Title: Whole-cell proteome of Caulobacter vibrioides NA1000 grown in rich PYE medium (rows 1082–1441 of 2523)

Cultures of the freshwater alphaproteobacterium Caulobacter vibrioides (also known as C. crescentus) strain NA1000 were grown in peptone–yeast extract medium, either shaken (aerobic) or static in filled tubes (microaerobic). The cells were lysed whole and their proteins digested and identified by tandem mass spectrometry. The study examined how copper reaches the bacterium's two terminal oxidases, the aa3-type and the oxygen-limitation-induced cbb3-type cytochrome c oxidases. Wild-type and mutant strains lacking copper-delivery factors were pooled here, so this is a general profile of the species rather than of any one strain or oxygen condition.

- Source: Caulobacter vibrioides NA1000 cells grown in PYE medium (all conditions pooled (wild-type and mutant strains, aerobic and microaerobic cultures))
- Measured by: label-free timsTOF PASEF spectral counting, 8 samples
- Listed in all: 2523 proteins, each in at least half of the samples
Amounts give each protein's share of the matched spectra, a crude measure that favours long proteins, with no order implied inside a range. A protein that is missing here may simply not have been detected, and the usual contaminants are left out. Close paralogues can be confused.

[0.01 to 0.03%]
Gene,Accession,Protein
A0A290N0Z0,A0A290N0Z0,Flagellin
alr,A0A290MI41,Alanine racemase
aroK,A0A290MFM6,Shikimate kinase
B7Z12_00470,A0A258DGC1,MFS transporter
B7Z12_00880,A0A258DFB5,Cytochrome
B7Z12_01225,A0A258DEU8,YnbE family lipoprotein
B7Z12_01230,A0A258DES7,Uncharacterized protein
B7Z12_01270,A0A258DFN7,ATP-binding protein
B7Z12_01310,A0A258DDX4,Isoaspartyl peptidase
B7Z12_01505,A0A258DEX1,Multidrug transporter AcrB
B7Z12_01515,A0A258DEJ3,2Fe-2S ferredoxin
B7Z12_01555,A0A258DEG7,Amidase
B7Z12_01915,A0A258DDD6,Alpha/beta hydrolase
B7Z12_01970,A0A258DF23,Nucleotidyltransferase-like domain-containing protein
B7Z12_02245,A0A258DE52,"D,D-heptose 1,7-bisphosphate phosphatase"
B7Z12_02595,A0A258DDT3,DUF374 domain-containing protein
B7Z12_02650,A0A258DCT7,Phosphate transport system permease protein PstA
B7Z12_02940,A0A258DCD2,Succinate dehydrogenase hydrophobic membrane anchor subunit
B7Z12_03360,A0A258DC46,phospholipase C
B7Z12_03610,A0A258DCH4,TonB-dependent receptor
B7Z12_03745,A0A258DC30,Glycosyl transferase
B7Z12_03760,A0A258DBY1,Hydroxymethylglutaryl-CoA lyase
B7Z12_03770,A0A258DDI0,Dolichol-phosphate mannosyltransferase
B7Z12_03940,A0A258DCB3,peptidoglycan lytic exotransglycosylase
B7Z12_04075,A0A258DCV2,histidine kinase
B7Z12_04445,A0A258DBP4,Oxidoreductase
B7Z12_04465,A0A258DBB4,Ancillary SecYEG translocon subunit
B7Z12_04790,A0A258DBA1,NAD(P)H dehydrogenase
B7Z12_04810,A0A258DB56,Histidine kinase
B7Z12_05020,A0A258DAT9,Uncharacterized protein
B7Z12_05170,A0A258DAV4,TonB-dependent receptor
B7Z12_05510,A0A258DBM8,Flagellar motor switch protein FliG
B7Z12_05940,A0A258D9I9,Lipoprotein
B7Z12_06005,A0A258DA20,Uncharacterized protein
B7Z12_06035,A0A258D9G6,Peptidase M16
B7Z12_06270,A0A258D9A7,3-hydroxyisobutyrate dehydrogenase
B7Z12_06480,A0A258DA40,RNA-binding protein
B7Z12_06535,A0A258DAL1,Pirin family protein
B7Z12_06660,A0A258D9G3,Lipoprotein
B7Z12_06675,A0A258DAI3,Tetratricopeptide repeat protein
B7Z12_06840,A0A258DAC7,Aminodeoxychorismate/anthranilate synthase component II
B7Z12_07240,A0A258D908,Uncharacterized protein
B7Z12_07255,A0A258D9D8,Cell division protein ZapA
B7Z12_07485,A0A258D8T2,Uncharacterized protein
B7Z12_07655,A0A258D8L2,LysR family transcriptional regulator
B7Z12_07675,A0A258D953,TraB/GumN family protein
B7Z12_07830,A0A258D920,Exopolyphosphatase
B7Z12_08050,A0A258D8U5,Peptidase
B7Z12_08145,A0A258D7S6,TonB-dependent receptor
B7Z12_08285,A0A258D7N1,Transglutaminase
B7Z12_08685,A0A258D8Y3,ATP-dependent DNA helicase RecG
B7Z12_08710,A0A258D7D4,Acetyl-CoA acetyltransferase
B7Z12_09610,A0A258D7N8,Peptigoglycan-binding protein LysM
B7Z12_09780,A0A258D776,Monofunctional biosynthetic peptidoglycan transglycosylase
B7Z12_10075,A0A258D6X0,Teichoic acid transporter
B7Z12_10475,A0A258D698,2Fe-2S ferredoxin
B7Z12_10495,A0A258D668,CusA/CzcA family heavy metal efflux RND transporter
B7Z12_10580,A0A258D7C0,Transcriptional regulator
B7Z12_10650,A0A258D5D8,Nitrogen regulatory protein P-II
B7Z12_10850,A0A258D5H5,Lysozyme
B7Z12_10895,A0A258D5M5,Amidohydrolase
B7Z12_11105,A0A258D4Q7,Glutamine synthetase
B7Z12_11235,A0A258D5M1,Probable oxidoreductase
B7Z12_11645,A0A258D4F1,Serine protease
B7Z12_11800,A0A258D462,Copper-binding protein
B7Z12_12400,A0A258D2S1,DUF2170 domain-containing protein
B7Z12_12610,A0A258D2K5,Methionine biosynthesis protein MetW
B7Z12_12795,A0A258D293,Flagellin
B7Z12_12970,A0A258D2H5,SUF system Fe-S cluster assembly protein
B7Z12_12975,A0A258D3S4,FeS assembly scaffold SufA
B7Z12_12995,A0A258D2Z2,ADP-heptose--LPS heptosyltransferase
B7Z12_13340,A0A258D1Z2,Cytochrome c family protein
B7Z12_13520,A0A258D1Q9,Uncharacterized protein
B7Z12_13690,A0A258D1Z6,Flagellar M-ring protein FliF
B7Z12_13860,A0A258D1R5,Alkylphosphonate utilization protein
B7Z12_14090,A0A258D173,HAD-IB family hydrolase
B7Z12_14305,A0A258D220,Alanine acetyltransferase
B7Z12_14545,A0A258D0J7,F0F1 ATP synthase subunit alpha
B7Z12_14640,A0A258D071,NTF2 enzyme family protein
B7Z12_14930,A0A258CZU1,threonine--tRNA ligase
B7Z12_15155,A0A258D0U6,Globin-coupled sensor protein
B7Z12_15255,A0A258CZ40,Nucleotidyltransferase family protein
B7Z12_15260,A0A258CZD2,hydroxymethylpyrimidine kinase
B7Z12_15410,A0A258CZF7,LuxR family transcriptional regulator
B7Z12_15545,A0A258CYQ4,Uncharacterized protein
B7Z12_16115,A0A258CY12,CBS domain-containing protein
B7Z12_16140,A0A258CYI8,Histidine kinase
B7Z12_16160,A0A258CY67,Alkaline phosphatase
B7Z12_16165,A0A258CY47,DNA topoisomerase IV subunit A
B7Z12_16460,A0A258CXR5,Putative pre-16S rRNA nuclease
B7Z12_16510,A0A258CXL8,Isoprenyl transferase
B7Z12_16780,A0A258CWV0,LPS export ABC transporter permease LptF
B7Z12_17175,A0A258CWG3,DUF192 domain-containing protein
B7Z12_17180,A0A258CXV9,DNA-binding protein
B7Z12_17630,A0A258CVQ7,Beta-xylanase
B7Z12_17755,A0A258CWZ8,Ribosomal protein
B7Z12_18050,A0A258CVK9,Nicotinate-nucleotide--dimethylbenzimidazole phosphoribosyltransferase
B7Z12_18555,A0A258CU58,Tryptophan halogenase
B7Z12_18735,A0A258CUP9,Permease
B7Z12_18850,A0A258CVA1,Transcription elongation factor
B7Z12_18895,A0A258CUF6,Proline iminopeptidase
B7Z12_19220,A0A258CT34,Cell division protein FtsH
B7Z12_19550,A0A258CSZ7,Acyl-CoA dehydrogenase
B7Z12_19980,A0A258CRQ7,Flavin oxidoreductase
B7Z12_21075,A0A258CQL7,acetyl-CoA carboxytransferase
B7Z12_21430,A0A258CQD0,ArsR family transcriptional regulator
B7Z12_22005,A0A258CNX7,TetR family transcriptional regulator
CA606_00140,A0A290MFL5,Molecular chaperone DnaJ
CA606_00235,A0A290MTI6,Nitronate monooxygenase
CA606_00515,A0A290MMA6,Peptidoglycan endopeptidase
CA606_00635,A0A290MR04,histidine kinase
CA606_00825,A0A290MG04,Aminotransferase class V-fold PLP-dependent enzyme
CA606_00865,A0A290MG30,Fe2OG dioxygenase domain-containing protein
CA606_00900,A0A290MG15,Cell wall hydrolase
CA606_00965,A0A290MG49,KR domain-containing protein
CA606_01055,A0A290MGV7,HAMP domain-containing protein
CA606_01065,A0A290MG57,Aminopeptidase
CA606_01130,A0A290MG94,MoxR family ATPase
CA606_01165,A0A290MGX5,Tetratricopeptide repeat protein
CA606_01310,A0A290MG93,"2,5-dioxovalerate dehydrogenase"
CA606_01440,A0A290MGF2,histidine kinase
CA606_01565,A0A290MU61,XRE family transcriptional regulator
CA606_01585,A0A290MGD0,Sensory/regulatory protein RpfC
CA606_01660,A0A290MGJ8,Putative NAD(P)H nitroreductase
CA606_01695,A0A290MGG5,"Oligopeptide transporter, OPT family"
CA606_01700,A0A290MGE9,PhoH-like protein
CA606_01735,A0A290MU92,DUF2336 domain-containing protein
CA606_01775,A0A290MMY5,Transcriptional regulator
CA606_02460,A0A290MSJ0,DUF2849 domain-containing protein
CA606_02470,A0A290MNB7,DUF934 domain-containing protein
CA606_02530,A0A290MUP2,Acyl-CoA dehydrogenase
CA606_02585,A0A290MHP1,ATPase
CA606_02725,A0A290MH63,Beta-glucosidase
CA606_03020,A0A290MW23,NupC/NupG family nucleoside CNT transporter
CA606_03105,A0A290MHC0,VWA domain-containing protein
CA606_03215,A0A290MHF6,LacI family DNA-binding transcriptional regulator
CA606_03285,A0A290MW71,ATP-dependent DNA helicase
CA606_03315,A0A290MHG2,Tetratricopeptide repeat protein
CA606_03415,A0A290MRF5,Uncharacterized protein
CA606_03505,A0A290MI53,DUF815 domain-containing protein
CA606_03535,A0A290MHL1,Phytoene synthase
CA606_03680,A0A290MHH0,DUF1244 domain-containing protein
CA606_03980,A0A290MP57,Type-5 uracil-DNA glycosylase
CA606_04065,A0A290MHU8,Arylamine N-acetyltransferase
CA606_04105,A0A290MHP4,Nitronate monooxygenase
CA606_04125,A0A290MHX5,Prephenate dehydrogenase/arogenate dehydrogenase family protein
CA606_04315,A0A290MVK1,Potassium channel protein
CA606_04465,A0A290MI35,ArsC family reductase
CA606_04690,A0A290MVR5,Parvulin-like PPIase
CA606_04720,A0A290MTN6,Peptidase inhibitor I78
CA606_04820,A0A290MIV2,EcsC family protein
CA606_05185,A0A290MSB2,DUF1009 domain-containing protein
CA606_05235,A0A290MIA7,Acyltransferase
CA606_05375,A0A290MX80,Cell shape determination protein CcmA
CA606_05410,A0A290MU04,Cysteine desulfurase
CA606_05525,A0A290MU26,CoA transferase
CA606_05540,A0A290MRR7,Pseudouridine synthase
CA606_05545,A0A290MXA6,Class I SAM-dependent methyltransferase
CA606_05590,A0A290MIN3,ABC transporter
CA606_05665,A0A290MII9,Nucleoside triphosphate pyrophosphohydrolase
CA606_05740,A0A290MIQ4,Ferritin
CA606_05890,A0A290MXG6,Uncharacterized protein
CA606_05925,A0A290MU87,Flagellar biosynthesis regulatory protein FlaF
CA606_05950,A0A290MJG1,Uncharacterized protein
CA606_05975,A0A290MIU5,NAD(P)H-dependent oxidoreductase
CA606_06045,A0A290MXJ5,3-hydroxy-3-methylglutaryl CoA synthase
CA606_06145,A0A290MIY0,TIR domain-containing protein
CA606_06165,A0A290MWH7,OmpW family protein
CA606_06270,A0A290MWJ4,HlyD family secretion protein
CA606_06300,A0A290MJ08,histidine kinase
CA606_06305,A0A290MUF1,DNA-binding response regulator
CA606_06725,A0A290MJV0,Tetratricopeptide repeat-containing protein
CA606_07495,A0A290MJG5,Replication-associated recombination protein A
CA606_08015,A0A290MR49,Regulatory protein VirG
CA606_08070,A0A290MR58,Sulfatase
CA606_08125,A0A290MJY5,Cytosolic protein
CA606_08280,A0A290MK22,Fe-S cluster assembly protein HesB
CA606_08430,A0A290MJZ0,Aminotransferase
CA606_08480,A0A290MJZ7,HAD family hydrolase
CA606_08600,A0A290MK13,Glutamine amidotransferase
CA606_08685,A0A290MTZ0,Aminopeptidase N
CA606_08865,A0A290MKB9,TraB/GumN family protein
CA606_09045,A0A290MXY7,Phosphomannomutase/phosphoglucomutase
CA606_09115,A0A290MU67,Glycosyltransferase family 2 protein
CA606_09150,A0A290MY07,LacI family transcriptional regulator
CA606_09465,A0A290ML88,DUF2336 domain-containing protein
CA606_09570,A0A290MZA7,UPF0262 protein CA606_09570
CA606_09645,A0A290MKJ9,DUF2491 domain-containing protein
CA606_09850,A0A290MLG0,Transcription factor zinc-finger domain-containing protein
CA606_09860,A0A290MKN6,Lipoprotein
CA606_09960,A0A290MYD8,Uncharacterized protein
CA606_10140,A0A290MLK8,"Palmitoyl-protein thioesterase ABHD10, mitochondrial"
CA606_10145,A0A290MKT3,Glycosyl transferase
CA606_10220,A0A290MWD9,DUF4139 domain-containing protein
CA606_10295,A0A290ML15,Beta/gamma crystallin 'Greek key' domain-containing protein
CA606_10330,A0A290MUR5,Methyltransferase domain-containing protein
CA606_10515,A0A290MWI1,mannonate dehydratase
CA606_10520,A0A290ML56,FadR family transcriptional regulator
CA606_10600,A0A290ML11,Tryptophan 7-halogenase
CA606_10620,A0A290MWK7,Beta-glucosidase
CA606_10630,A0A290MSD7,3-methylmercaptopropionyl-CoA ligase
CA606_10635,A0A290MZT4,Copper-binding protein
CA606_10770,A0A290MLX0,Enoyl-CoA hydratase
CA606_10785,A0A290MUZ6,Acyl-CoA synthetase
CA606_11010,A0A290MZZ1,Flagellar hook protein FlgE
CA606_11140,A0A290N1G4,M48 family peptidase
CA606_11415,A0A290MLL2,Carbon-nitrogen hydrolase family protein
CA606_11450,A0A290MR29,Aldehyde dehydrogenase family protein
CA606_11460,A0A290MLF4,SMP-30/gluconolactonase/LRE family protein
CA606_11485,A0A290MLL6,MFS transporter
CA606_11510,A0A290MLG4,TetR/AcrR family transcriptional regulator
CA606_11590,A0A290MSU8,TIGR01459 family HAD-type hydrolase
CA606_11625,A0A290MVC4,DUF3035 domain-containing protein
CA606_12095,A0A290MVJ2,XRE family transcriptional regulator
CA606_12155,A0A290MLS3,Protein CapI
CA606_12265,A0A290MLU0,histidine kinase
CA606_12310,A0A290MLU8,Nitrogen regulatory protein P-II
CA606_13325,A0A290MW67,DUF1285 domain-containing protein
CA606_13470,A0A290N029,Methyltransferase
CA606_13650,A0A290MMS1,Methyl-accepting chemotaxis protein
CA606_13660,A0A290MMP6,Dihydrolipoyl dehydrogenase
CA606_13810,A0A290MMW3,Uncharacterized protein
CA606_13900,A0A290MMQ6,Phosphotransferase family protein
CA606_14115,A0A290MMR8,Esterase
CA606_14150,A0A290N1G3,histidine kinase
CA606_14300,A0A290MN49,Acyl dehydratase
CA606_14305,A0A290MYG2,Peptidase
CA606_14695,A0A290N0S7,MFS transporter
CA606_14725,A0A290MYK8,Rrf2 family transcriptional regulator
CA606_14835,A0A290MNB1,Prolyl-tRNA synthetase associated domain-containing protein
CA606_15035,A0A290MNA7,Inner membrane protein
CA606_15060,A0A290MUK2,YCII-related domain-containing protein
CA606_15260,A0A290MYU6,MFS transporter
CA606_15265,A0A290MNJ5,precorrin-2 dehydrogenase
CA606_15415,A0A290MXA9,Quinone oxidoreductase
CA606_15460,A0A290MNI3,LPS-assembly lipoprotein
CA606_15550,A0A290MXG4,Transporter
CA606_15580,A0A290MXD9,Molybdopterin-synthase adenylyltransferase
CA606_15805,A0A290MZ39,Short-chain dehydrogenase
CA606_15915,A0A290MNW8,BAX inhibitor (BI)-1/YccA family protein
CA606_16010,A0A290MP06,PaaI family thioesterase
CA606_16185,A0A290MZA6,Small-conductance mechanosensitive channel
CA606_16295,A0A290N1N3,TIGR02300 family protein
CA606_16390,A0A290MPT1,Carbonic anhydrase
CA606_16445,A0A290MXH4,Superoxide dismutase
CA606_16565,A0A290MS56,Acyltransferase
CA606_16590,A0A290MZH7,Succinate dehydrogenase flavoprotein subunit
CA606_16895,A0A290MP79,protein-glutamate O-methyltransferase
CA606_17070,A0A290MY39,S41 family peptidase
CA606_17200,A0A290N202,Ribosomal RNA small subunit methyltransferase E
CA606_17235,A0A290MZT0,Metalloprotease TldD
CA606_17345,A0A290MPK6,Cytochrome B
CA606_17450,A0A290MPQ2,TIGR02301 family protein
CA606_17530,A0A290MQC9,KilA-N DNA-binding domain-containing protein
CA606_17730,A0A290MVV7,GntR family transcriptional regulator
CA606_17740,A0A290N291,beta-N-acetylhexosaminidase
CA606_17840,A0A290MVX7,Uncharacterized protein
CA606_18000,A0A290MPY3,Indolepyruvate ferredoxin oxidoreductase family protein
CA606_18670,A0A290N384,TonB-dependent receptor
CA606_18725,A0A290N2M0,GNAT family N-acetyltransferase
CA606_18905,A0A290MQH7,DUF983 domain-containing protein
CA606_18960,A0A290MZ26,Threonine aldolase
CA606_19060,A0A290MQA1,glutathione transferase
CA606_19150,A0A290N3E9,histidine kinase
CA606_19220,A0A290MRB0,OmpA-like domain-containing protein
CA606_19375,A0A290MWR4,Sorbosone dehydrogenase family protein
CA606_19430,A0A290MWS4,FadR family transcriptional regulator
CA606_19470,A0A290MQT6,NAD(P)H dehydrogenase (quinone)
CA606_19505,A0A290MQK4,AraC family transcriptional regulator
CA606_19510,A0A290MXK4,DUF418 domain-containing protein
CA606_19560,A0A290N2Z3,histidine kinase
CA606_19565,A0A290MRH5,Electron transfer flavoprotein subunit alpha
CA606_19635,A0A290MRI4,Glycine zipper 2TM domain-containing protein
CA606_19645,A0A2S1B7P3,Lipoprotein
CA606_19695,A0A290N307,NADPH--hemoprotein reductase
CA606_19745,A0A290N314,beta-glucosidase
cheYIII,O87721,CheYIII
clpS,A0A258D5G2,ATP-dependent Clp protease adapter protein ClpS
coaD,A0A290MRT5,Phosphopantetheine adenylyltransferase
coaE,A0A258D368,Dephospho-CoA kinase
cpoB,A0A258D923,Cell division coordinator CpoB
ctaB,A0A290MPC3,Protoheme IX farnesyltransferase
cyoA,A0A290MZP3,Ubiquinol oxidase subunit 2
cysQ,A0A258DBY7,"3'(2'),5'-bisphosphate nucleotidase CysQ"
dapB,A0A290N414,4-hydroxy-tetrahydrodipicolinate reductase
dapF,A0A290MNW6,Diaminopimelate epimerase
ddl,A0A290MVM8,D-alanine--D-alanine ligase
def,A0A290MMX9,Peptide deformylase
divK,Q45976,Cell division response regulator DivK
dnaE2,A0A290MMU7,Error-prone DNA polymerase
F5CR26,F5CR26,diguanylate cyclase
fabZ,A0A290MI96,3-hydroxyacyl-[acyl-carrier-protein] dehydratase FabZ
fghA,A0A290MW82,S-formylglutathione hydrolase
flaG,Q45990,FlaG
flhA,A0A258DAQ2,Flagellar biosynthesis protein FlhA
ftsA,A0A290MHG3,Cell division protein FtsA
gabD,A0A258D9Z4,Succinate-semialdehyde dehydrogenase (NADP(+))
galE,A0A290MX09,UDP-glucose 4-epimerase
guaA,A0A290MHT2,GMP synthase [glutamine-hydrolyzing]
H7C791,H7C791,OrfA
hslO,A0A290MKC9,33 kDa chaperonin
hutC,A0A290ML97,Histidine utilization repressor
kdsA,A0A258DAR1,2-dehydro-3-deoxyphosphooctonate aldolase
leuD,A0A258CZU7,3-isopropylmalate dehydratase small subunit
lipB,A0A290MVL5,Octanoyltransferase
lldD,A0A258D9U2,L-lactate dehydrogenase
lpxC,A0A290MNY0,UDP-3-O-acyl-N-acetylglucosamine deacetylase
lpxD,A0A290MJ14,UDP-3-O-acylglucosamine N-acyltransferase
maiA,A0A290MNX4,Maleylacetoacetate isomerase
mgtE,A0A290MTX4,Magnesium transporter MgtE
mnmA,A0A258DCE2,tRNA-specific 2-thiouridylase MnmA
mnmE,A0A290MNM2,tRNA modification GTPase MnmE
mrdB,A0A290MTA2,Peptidoglycan glycosyltransferase MrdB
msrP,A0A290MU54,Protein-methionine-sulfoxide reductase catalytic subunit MsrP
murF,A0A290MGT5,UDP-N-acetylmuramoyl-tripeptide--D-alanyl-D-alanine ligase
mutM,A0A290MXF5,Formamidopyrimidine-DNA glycosylase
nadD,A0A258DGR5,Probable nicotinate-nucleotide adenylyltransferase
nadK,A0A290MKF1,NAD kinase
nuoB,A0A290MIX1,NADH-quinone oxidoreductase subunit B
nuoH,A0A258CSY7,NADH-quinone oxidoreductase subunit H
nuoK,A0A258CSH2,NADH-quinone oxidoreductase subunit K
O87722,O87722,Chemotaxis protein CheE
ppk2,A0A290N2P3,ADP/GDP-polyphosphate phosphotransferase
priA,A0A290MMH5,Replication restart protein PriA
proB,A0A258DDS3,Glutamate 5-kinase
ptsP,A0A290MQH9,phosphoenolpyruvate--protein phosphotransferase
puuE,A0A290MGQ8,Chitooligosaccharide deacetylase
Q6AWZ7,Q6AWZ7,KpsF-like
Q9RQJ5,Q9RQJ5,Cell division protein
queC,A0A258D884,7-cyano-7-deazaguanine synthase
queE,A0A258D7Q8,7-carboxy-7-deazaguanine synthase
queG,A0A290MPL6,Epoxyqueuosine reductase
rbfA,A0A290MNI5,Ribosome-binding factor A
rbsK,A0A290MSF7,Ribokinase
rdgB,A0A290MN34,dITP/XTP pyrophosphatase
recN,A0A290MV70,DNA repair protein RecN
rfbA,A0A290MK06,Glucose-1-phosphate thymidylyltransferase
rimP,A0A258DFE5,Ribosome maturation factor RimP
rlmE,A0A290MWP9,Ribosomal RNA large subunit methyltransferase E
rlmN,A0A290MN45,Dual-specificity RNA methyltransferase RlmN
rnc,A0A290MIF3,Ribonuclease 3
rnhA,A0A258DC63,Ribonuclease H
rpe,A0A290MS36,Ribulose-phosphate 3-epimerase
rpmA,A0A258D060,Large ribosomal subunit protein bL27
rpsN,A0A290MJP6,Small ribosomal subunit protein uS14
rutA,A0A290MGB9,Pyrimidine monooxygenase RutA
sapA,Q8VP87,S-layer editing metalloprotease SapA
surE,A0A290MNX0,5'-nucleotidase SurE
trpA,A0A258DEG0,Tryptophan synthase alpha chain
trpC,A0A258D8S1,Indole-3-glycerol phosphate synthase
trpF,A0A290N3F2,N-(5'-phosphoribosyl)anthranilate isomerase
truB,A0A290MUN1,tRNA pseudouridine synthase B
ubiG,A0A258D580,Ubiquinone biosynthesis O-methyltransferase
upp,A0A290MKG0,Uracil phosphoribosyltransferase
uxaC,A0A290MHM8,Uronate isomerase
wbqA,Q9RQU9,Putative perosamine transferase
wbqR,O85353,Putative acetyltransferase
wzm,Q6AX00,ABC transporter
xdhA,A0A290MGN7,Xanthine dehydrogenase small subunit
ychF,A0A290N2Y6,Ribosome-binding ATPase YchF